IMMT, MICOS complex subunit MIC60 in Cavia porcellus

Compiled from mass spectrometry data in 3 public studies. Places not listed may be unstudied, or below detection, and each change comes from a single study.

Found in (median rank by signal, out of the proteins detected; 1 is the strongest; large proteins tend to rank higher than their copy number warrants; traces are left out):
• retina [#150 of 6600 (1 study)]
• choroid [#220 of 6700 (1 study)]
• sclera [#250 of 6100 (1 study)]
• cochlea [#290 of 1300 (1 study)]

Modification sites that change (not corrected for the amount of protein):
• T577 phosphorylation (XP_003468939.2): aortic constriction plus isoproterenol heart failure vs sham control — left ventricle free wall of guinea pig hearts — 1.3× higher (n=4)